CHLRE_10g461250v5 Vesicle-fusing ATPase in Chlamydomonas reinhardtii

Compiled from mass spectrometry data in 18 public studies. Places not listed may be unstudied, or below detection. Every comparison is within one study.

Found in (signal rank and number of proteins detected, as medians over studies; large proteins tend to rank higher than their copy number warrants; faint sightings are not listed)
* cultured cells; no. 970 of 2700 (16 studies, middle half 830 to 1200)

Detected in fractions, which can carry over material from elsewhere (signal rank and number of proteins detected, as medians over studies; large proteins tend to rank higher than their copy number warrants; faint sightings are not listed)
* cultured cells, extracellular vesicles; no. 420 of 1400 (1 study)
* cultured cells, membranes; no. 530 of 1800 (1 study)